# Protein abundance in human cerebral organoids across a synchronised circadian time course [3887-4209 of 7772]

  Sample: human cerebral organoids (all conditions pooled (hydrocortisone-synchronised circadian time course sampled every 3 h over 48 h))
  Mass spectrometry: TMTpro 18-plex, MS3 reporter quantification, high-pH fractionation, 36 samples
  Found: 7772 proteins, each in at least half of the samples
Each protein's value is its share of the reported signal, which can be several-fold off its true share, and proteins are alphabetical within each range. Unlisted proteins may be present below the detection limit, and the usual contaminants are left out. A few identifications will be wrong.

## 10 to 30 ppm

| Gene | Protein |
| --- | --- |
| ABCA2 | ATP-binding cassette sub-family A member 2 |
| ABCA3 | Phospholipid-transporting ATPase ABCA3 |
| ABCB10 | ATP-binding cassette sub-family B member 10, mitochondrial |
| ABCC1 | Multidrug resistance-associated protein 1 |
| ABI1 | Abl interactor 1 |
| ACTR3B | Actin-related protein 3B |
| ACY1 | Aminoacylase-1 |
| ADA | Adenosine deaminase |
| ADGRL3 | Adhesion G protein-coupled receptor L3 |
| AFG2A | ATPase family gene 2 protein homolog A |
| AGPAT5 | 1-acyl-sn-glycerol-3-phosphate acyltransferase epsilon |
| AKAP13 | A-kinase anchor protein 13 |
| AKAP17A | A-kinase anchor protein 17A |
| ALDH1A1 | Aldehyde dehydrogenase 1A1 |
| ANKRD17 | Ankyrin repeat domain-containing protein 17 |
| ANKRD44 | Serine/threonine-protein phosphatase 6 regulatory ankyrin repeat subunit B |
| ANO10 | Anoctamin-10 |
| ANTXR1 | Anthrax toxin receptor 1 |
| APBB1 | Amyloid beta precursor protein binding family B member 1 |
| APTX | Aprataxin |
| ARB2A | Cotranscriptional regulator ARB2A |
| ARHGAP32 | Rho GTPase-activating protein 32 |
| ARL1 | ADP-ribosylation factor-like protein 1 |
| ARL15 | ADP-ribosylation factor-like protein 15 |
| ARMCX1 | Armadillo repeat-containing X-linked protein 1 |
| ASAP3 | Arf-GAP with SH3 domain, ANK repeat and PH domain-containing protein 3 |
| ASTN1 | Astrotactin-1 |
| ATG2B | Autophagy-related protein 2 homolog B |
| ATP5MK | ATP synthase F(0) complex subunit k, mitochondrial |
| ATXN3 | Ataxin-3 |
| AUP1 | Lipid droplet-regulating VLDL assembly factor AUP1 |
| B2M | Beta-2-microglobulin |
| BAG4 | BAG family molecular chaperone regulator 4 |
| BBS7 | BBSome complex member BBS7 |
| BCKDK | Branched-chain alpha-ketoacid dehydrogenase kinase |
| BCL2L1 | Bcl-2-like protein 1 |
| BCOR | BCL-6 corepressor |
| BLOC1S5 | Biogenesis of lysosome-related organelles complex 1 subunit 5 |
| BRAF | Serine/threonine-protein kinase B-raf |
| BUD23 | 18S rRNA (guanine-N(7))-methyltransferase |
| C1GALT1C1 | C1GALT1-specific chaperone 1 |
| C8orf82 | UPF0598 protein C8orf82 |
| C9orf78 | Splicing factor C9orf78 |
| CAND2 | Cullin-associated NEDD8-dissociated protein 2 |
| CARMIL1 | F-actin-uncapping protein LRRC16A |
| CCDC127 | Coiled-coil domain-containing protein 127 |
| CCDC25 | Coiled-coil domain-containing protein 25 |
| CCNL1 | Cyclin-L1 |
| CCP110 | Centriolar coiled-coil protein of 110 kDa |
| CDC27 | Cell division cycle protein 27 homolog |
| CDH11 | Cadherin-11 |
| CEBPZ | CCAAT/enhancer-binding protein zeta |
| CELSR2 | Cadherin EGF LAG seven-pass G-type receptor 2 |
| CEP41 | Centrosomal protein of 41 kDa |
| CHCHD2/CHCHD2P9 | Coiled-coil-helix-coiled-coil-helix domain-containing protein 2 |
| CHPF | Chondroitin sulfate synthase 2 |
| CLCN7 | H(+)/Cl(-) exchange transporter 7 |
| CLGN | Calmegin |
| CNOT11 | CCR4-NOT transcription complex subunit 11 |
| COIL | Coilin |
| COL11A1 | Collagen alpha-1(XI) chain |
| COL11A2 | Collagen alpha-2(XI) chain |
| COMMD4 | COMM domain-containing protein 4 |
| COMT | Catechol O-methyltransferase |
| COX6B1 | Cytochrome c oxidase subunit 6B1 |
| CPPED1 | Serine/threonine-protein phosphatase CPPED1 |
| CPS1 | Carbamoyl-phosphate synthase [ammonia], mitochondrial |
| CRACD | Capping protein-inhibiting regulator of actin dynamics |
| CREBBP | CREB-binding protein |
| CRELD1 | Protein disulfide isomerase CRELD1 |
| CSNK1E | Casein kinase I isoform epsilon |
| CTNND2 | Catenin delta-2 |
| CUBN | Cubilin |
| CXCL14 | C-X-C motif chemokine 14 |
| DDX54 | ATP-dependent RNA helicase DDX54 |
| DHX16 | Pre-mRNA-splicing factor ATP-dependent RNA helicase DHX16 |
| DIAPH2 | Protein diaphanous homolog 2 |
| DKK3 | Dickkopf-related protein 3 |
| DLG3 | Disks large homolog 3 |
| DOCK1 | Dedicator of cytokinesis protein 1 |
| DR1 | Protein Dr1 |
| DUS3L | tRNA-dihydrouridine(47) synthase [NAD(P)(+)]-like |
| DUSP12 | Dual specificity protein phosphatase 12 |
| EED | Polycomb protein EED |
| EMC2 | ER membrane protein complex subunit 2 |
| EMC3 | ER membrane protein complex subunit 3 |
| EML2 | Echinoderm microtubule-associated protein-like 2 |
| ENO3 | Beta-enolase |
| ENPP4 | Bis(5'-adenosyl)-triphosphatase ENPP4 |
| EPHB1 | Ephrin type-B receptor 1 |
| FAM114A1 | Protein NOXP20 |
| FAM169A | Soluble lamin-associated protein of 75 kDa |
| FAM241B | Protein FAM241B |
| FAT3 | Protocadherin Fat 3 |
| FBXL18 | F-box/LRR-repeat protein 18 |
| FLAD1 | FAD synthase |
| FRYL | Protein furry homolog-like |
| FUT8 | Alpha-(1,6)-fucosyltransferase |
| FXN | Frataxin, mitochondrial |
| GABRB3 | Gamma-aminobutyric acid receptor subunit beta-3 |
| GALC | Galactocerebrosidase |
| GAMT | Guanidinoacetate N-methyltransferase |
| GAS7 | Growth arrest-specific protein 7 |
| GDE1 | Glycerophosphodiester phosphodiesterase 1 |
| GEMIN2 | Gem-associated protein 2 |
| GEMIN4 | Gem-associated protein 4 |
| GGA1 | ADP-ribosylation factor-binding protein GGA1 |
| GK/GK3 | Glycerol kinase |
| GMIP | GEM-interacting protein |
| GNAI3 | Guanine nucleotide-binding protein G(i) subunit alpha-3 |
| GNB1L | Guanine nucleotide-binding protein subunit beta-like protein 1 |
| GNB3 | Guanine nucleotide-binding protein G(I)/G(S)/G(T) subunit beta-3 |
| GNG7 | Guanine nucleotide-binding protein G(I)/G(S)/G(O) subunit gamma-7 |
| GNL3 | Guanine nucleotide-binding protein-like 3 |
| GPR107 | Protein GPR107 |
| GRAMD1A | Protein Aster-A |
| GRIA2 | Glutamate receptor 2 |
| GRM3 | Metabotropic glutamate receptor 3 |
| GTF3C2 | General transcription factor 3C polypeptide 2 |
| HDHD3 | Haloacid dehalogenase-like hydrolase domain-containing protein 3 |
| HEATR1 | HEAT repeat-containing protein 1 |
| HLA-C | HLA class I histocompatibility antigen, C alpha chain |
| HSD17B7 | 3-keto-steroid reductase/17-beta-hydroxysteroid dehydrogenase 7 |
| HVCN1 | Voltage-gated hydrogen channel 1 |
| IFT122 | Intraflagellar transport protein 122 homolog |
| IGF1R | Insulin-like growth factor 1 receptor |
| IPO4 | Importin-4 |
| ISCA1 | Iron-sulfur cluster assembly 1 homolog, mitochondrial |
| JAK1 | Tyrosine-protein kinase JAK1 |
| JAKMIP2 | Janus kinase and microtubule-interacting protein 2 |
| JMJD6 | Bifunctional arginine demethylase and lysyl-hydroxylase JMJD6 |
| KATNB1 | Katanin p80 WD40 repeat-containing subunit B1 |
| KAZN | Kazrin |
| KDM4B | Lysine-specific demethylase 4B |
| KIAA0319L | Dyslexia-associated protein KIAA0319-like protein |
| KIAA2013 | Uncharacterized protein KIAA2013 |
| KLHL22 | Kelch-like protein 22 |
| KMT2A | Histone-lysine N-methyltransferase 2A |
| L3HYPDH | Trans-3-hydroxy-L-proline dehydratase |
| LIMK1 | LIM domain kinase 1 |
| LIPG | Endothelial lipase |
| LMF2 | Lipase maturation factor 2 |
| LPP | Lipoma-preferred partner |
| MAIP1 | m-AAA protease-interacting protein 1, mitochondrial |
| MALT1 | Mucosa-associated lymphoid tissue lymphoma translocation protein 1 |
| MAN2C1 | Alpha-mannosidase 2C1 |
| MARCKS | Myristoylated alanine-rich C-kinase substrate |
| MAST1 | Microtubule-associated serine/threonine-protein kinase 1 |
| MAVS | Mitochondrial antiviral-signaling protein |
| MCUR1 | Mitochondrial calcium uniporter regulator 1 |
| MEAK7 | MTOR-associated protein MEAK7 |
| MICU1 | Calcium uptake protein 1, mitochondrial |
| MIER1 | Mesoderm induction early response protein 1 |
| MINDY3 | Ubiquitin carboxyl-terminal hydrolase MINDY-3 |
| MLH1 | DNA mismatch repair protein Mlh1 |
| MLST8 | Target of rapamycin complex subunit LST8 |
| MRPL28 | Large ribosomal subunit protein bL28m |
| MRPL46 | Large ribosomal subunit protein mL46 |
| MRPL48 | Large ribosomal subunit protein mL48 |
| MRPS11 | Small ribosomal subunit protein uS11m |
| MRPS15 | Small ribosomal subunit protein uS15m |
| MRPS23 | Small ribosomal subunit protein mS23 |
| MRPS27 | Small ribosomal subunit protein mS27 |
| MTM1 | Myotubularin |
| MTMR9 | Myotubularin-related protein 9 |
| MYH2/MYH8/MYH3 | Myosin-2 |
| MYO1D | Unconventional myosin-Id |
| NCAPD2 | Condensin complex subunit 1 |
| NCOR1 | Nuclear receptor corepressor 1 |
| NCS1 | Neuronal calcium sensor 1 |
| NCSTN | Nicastrin |
| NECAP2 | Adaptin ear-binding coat-associated protein 2 |
| NEK6 | Serine/threonine-protein kinase Nek6 |
| NELFE | Negative elongation factor E |
| NFXL1 | NF-X1-type zinc finger protein NFXL1 |
| NGDN | Neuroguidin |
| NGEF | Ephexin-1 |
| NKAP | NF-kappa-B-activating protein |
| NKIRAS1 | NF-kappa-B inhibitor-interacting Ras-like protein 1 |
| NMNAT1 | Nicotinamide/nicotinic acid mononucleotide adenylyltransferase 1 |
| NOP16 | Nucleolar protein 16 |
| NOS1AP | Carboxyl-terminal PDZ ligand of neuronal nitric oxide synthase protein |
| NRBP2 | Nuclear receptor-binding protein 2 |
| NUDT4/NUDT4B | Diphosphoinositol polyphosphate phosphohydrolase 2 |
| NUMB | Protein numb homolog |
| NUMBL | Numb-like protein |
| OLFM3 | Noelin-3 |
| ORC3 | Origin recognition complex subunit 3 |
| OSBPL2 | Oxysterol-binding protein-related protein 2 |
| OTUD4 | OTU domain-containing protein 4 |
| PACS2 | Phosphofurin acidic cluster sorting protein 2 |
| PBX3 | Pre-B-cell leukemia transcription factor 3 |
| PCBP3 | Poly(rC)-binding protein 3 |
| PCYOX1L | Prenylcysteine oxidase 1-like |
| PDE1A | Dual specificity calcium/calmodulin-dependent 3',5'-cyclic nucleotide phosphodiesterase 1A |
| PEG10 | Retrotransposon-derived protein PEG10 |
| PGRMC2 | Membrane-associated progesterone receptor component 2 |
| PHLDB1 | Pleckstrin homology-like domain family B member 1 |
| PI4KB | Phosphatidylinositol 4-kinase beta |
| PIP4K2C | Phosphatidylinositol 5-phosphate 4-kinase type-2 gamma |
| PIP4P2 | Type 2 phosphatidylinositol 4,5-bisphosphate 4-phosphatase |
| PLSCR3 | Phospholipid scramblase 3 |
| POLB | DNA polymerase beta |
| POLD2 | DNA polymerase delta subunit 2 |
| POLR2I | DNA-directed RNA polymerase II subunit RPB9 |
| PPHLN1 | Periphilin-1 |
| PPIL2 | RING-type E3 ubiquitin-protein ligase PPIL2 |
| PPM1E | Protein phosphatase 1E |
| PPP1R11 | E3 ubiquitin-protein ligase PPP1R11 |
| PPP1R9A | Neurabin-1 |
| PRKCE | Protein kinase C epsilon type |
| PRKD2 | Serine/threonine-protein kinase D2 |
| PRPF38A | Pre-mRNA-splicing factor 38A |
| PTBP3 | Polypyrimidine tract-binding protein 3 |
| PTGR3 | Prostaglandin reductase 3 |
| PTP4A2 | Protein tyrosine phosphatase type IVA 2 |
| PTPRA | Receptor-type tyrosine-protein phosphatase alpha |
| PTRHD1 | Putative peptidyl-tRNA hydrolase PTRHD1 |
| PWP2 | Periodic tryptophan protein 2 homolog |
| QRSL1 | Glutamyl-tRNA(Gln) amidotransferase subunit A, mitochondrial |
| RAB4B | Ras-related protein Rab-4B |
| RAP1A | Ras-related protein Rap-1A |
| RAPGEF1 | Rap guanine nucleotide exchange factor 1 |
| RASA3 | Ras GTPase-activating protein 3 |
| RBFOX2/RBFOX1 | RNA binding protein fox-1 homolog 2 |
| REM2 | GTP-binding protein REM 2 |
| REPIN1 | DNA-binding protein REPIN1 |
| RHOT2 | Mitochondrial Rho GTPase 2 |
| RIF1 | Telomere-associated protein RIF1 |
| RINT1 | RAD50-interacting protein 1 |
| RMND1 | Required for meiotic nuclear division protein 1 homolog |
| RNASET2 | Ribonuclease T2 |
| RNF113A | E3 ubiquitin-protein ligase RNF113A |
| RNF123 | E3 ubiquitin-protein ligase RNF123 |
| RNF141 | RING finger protein 141 |
| ROR2 | Tyrosine-protein kinase transmembrane receptor ROR2 |
| RP2 | Protein XRP2 |
| RPL7L1 | Ribosomal protein uL30-like |
| S100A11 | Protein S100-A11 |
| SALL2 | Sal-like protein 2 |
| SAP130 | Histone deacetylase complex subunit SAP130 |
| SCAF4 | SR-related and CTD-associated factor 4 |
| SCAMP5 | Secretory carrier-associated membrane protein 5 |
| SCD5 | Stearoyl-CoA desaturase 5 |
| SDF2L1 | Stromal cell-derived factor 2-like protein 1 |
| SEZ6L2 | Seizure 6-like protein 2 |
| SGTB | Small glutamine-rich tetratricopeptide repeat-containing protein beta |
| SH3KBP1 | SH3 domain-containing kinase-binding protein 1 |
| SIN3B | Paired amphipathic helix protein Sin3b |
| SLC15A4 | Solute carrier family 15 member 4 |
| SLC25A20 | Mitochondrial carnitine/acylcarnitine carrier protein |
| SLC32A1 | Vesicular inhibitory amino acid transporter |
| SLIT1 | Slit homolog 1 protein |
| SLMAP | Sarcolemmal membrane-associated protein |
| SMARCD3 | SWI/SNF-related matrix-associated actin-dependent regulator of chromatin subfamily D member 3 |
| SMUG1 | Single-strand selective monofunctional uracil DNA glycosylase |
| SMYD5 | Protein-lysine N-trimethyltransferase SMYD5 |
| SNRPE | Small nuclear ribonucleoprotein E |
| SNX30 | Sorting nexin-30 |
| SOX11 | Transcription factor SOX-11 |
| SOX5 | Transcription factor SOX-5 |
| SPEN | Msx2-interacting protein |
| SPNS1 | Protein spinster homolog 1 |
| SPTLC2 | Serine palmitoyltransferase 2 |
| SRGAP1 | SLIT-ROBO Rho GTPase-activating protein 1 |
| SSU72 | RNA polymerase II subunit A C-terminal domain phosphatase SSU72 |
| SULF2 | Extracellular sulfatase Sulf-2 |
| SUPV3L1 | ATP-dependent RNA helicase SUPV3L1, mitochondrial |
| SURF1 | Surfeit locus protein 1 |
| TBCEL | Tubulin-specific chaperone cofactor E-like protein |
| TCF20 | Transcription factor 20 |
| THBS2 | Thrombospondin-2 |
| TIMM10 | Mitochondrial import inner membrane translocase subunit Tim10 |
| TLE1 | Transducin-like enhancer protein 1 |
| TM9SF1 | Transmembrane 9 superfamily member 1 |
| TMA7 | Translation machinery-associated protein 7 |
| TMED3 | Transmembrane emp24 domain-containing protein 3 |
| TMEM165 | Putative divalent cation/proton antiporter TMEM165 |
| TMEM87A | Transmembrane protein 87A |
| TMLHE | Trimethyllysine dioxygenase, mitochondrial |
| TMTC4 | Protein O-mannosyl-transferase TMTC4 |
| TMX2 | Thioredoxin-related transmembrane protein 2 |
| TOM1 | Target of Myb1 membrane trafficking protein |
| TOMM20 | Mitochondrial import receptor subunit TOM20 homolog |
| TOP3B | DNA topoisomerase 3-beta-1 |
| TOR1A | Torsin-1A |
| TP53BP2 | Apoptosis-stimulating of p53 protein 2 |
| TPBG | Trophoblast glycoprotein |
| TPD52 | Tumor protein D52 |
| TPRKB | EKC/KEOPS complex subunit TPRKB |
| TRAPPC10 | Trafficking protein particle complex subunit 10 |
| TRIP10 | Cdc42-interacting protein 4 |
| TRIP13 | Pachytene checkpoint protein 2 homolog |
| TRMT61A | tRNA (adenine(58)-N(1))-methyltransferase catalytic subunit TRMT61A |
| TSPYL4 | Testis-specific Y-encoded-like protein 4 |
| TTL | Tubulin--tyrosine ligase |
| UBE2G1 | Ubiquitin-conjugating enzyme E2 G1 |
| UBR3 | E3 ubiquitin-protein ligase UBR3 |
| USP19 | Ubiquitin carboxyl-terminal hydrolase 19 |
| UTP14A | U3 small nucleolar RNA-associated protein 14 homolog A |
| UTP20 | Small subunit processome component 20 homolog |
| VMA22 | Vacuolar ATPase assembly protein VMA22 |
| VPS9D1 | VPS9 domain-containing protein 1 |
| VRK1 | Serine/threonine-protein kinase VRK1 |
| WAC | WW domain-containing adapter protein with coiled-coil |
| WASF2 | Actin-binding protein WASF2 |
| WDR36 | WD repeat-containing protein 36 |
| WDR46 | WD repeat-containing protein 46 |
| WDR81 | WD repeat-containing protein 81 |
| WIZ | Protein Wiz |
| WNT5B | Protein Wnt-5b |
| XPO4 | Exportin-4 |
| XRN1 | 5'-3' exoribonuclease 1 |
| YIF1B | Protein YIF1B |
| YRDC | Threonylcarbamoyl-AMP synthase |
| ZC3H7B | Zinc finger CCCH domain-containing protein 7B |
| ZMIZ1 | Zinc finger MIZ domain-containing protein 1 |
| ZMYM2 | Zinc finger MYM-type protein 2 |
| ZMYM4 | Zinc finger MYM-type protein 4 |
| ZNF292 | Zinc finger protein 292 |
| ZNF512B | Zinc finger protein 512B |
| ZNF687 | Zinc finger protein 687 |
| ZYG11B | Protein zyg-11 homolog B |